psmb4 (Proteasome subunit beta), Danio rerio

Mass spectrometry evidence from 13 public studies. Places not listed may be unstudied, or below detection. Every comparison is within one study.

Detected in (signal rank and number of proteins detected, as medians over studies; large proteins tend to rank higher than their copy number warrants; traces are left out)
- gut [rank 180 of 480 (1 study)]
- sperm [rank 750 of 4700 (1 study)]
- PAC2 cells [rank 870 of 6400 (1 study)]
- endothelial cells [rank 540 of 2000 (1 study)]
- larval trunk [rank 1200 of 5700 (1 study)]
- heart atrium [rank 460 of 830 (1 study)]
- eye [rank 850 of 2700 (1 study)]
- atrium [rank 1200 of 5300 (1 study)]
- testis [rank 550 of 1100 (1 study)]
- ventricle [rank 1300 of 5000 (1 study)]
- liver [rank 1600 of 5200 (1 study)]
- embryo [rank 1700 of 3800 (1 study)]

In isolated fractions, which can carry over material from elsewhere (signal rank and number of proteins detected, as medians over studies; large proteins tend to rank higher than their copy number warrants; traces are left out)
- lens, nucleus [rank 340 of 1500 (1 study)]
- lens, cortex [rank 360 of 1600 (1 study)]

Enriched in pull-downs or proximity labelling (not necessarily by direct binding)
- AHA-labeled (4 mM, 48 h) vs unlabeled control, in BONCAT (DBCO-agarose click) pull-downs from whole zebrafish larvae: 3.4x (n=3)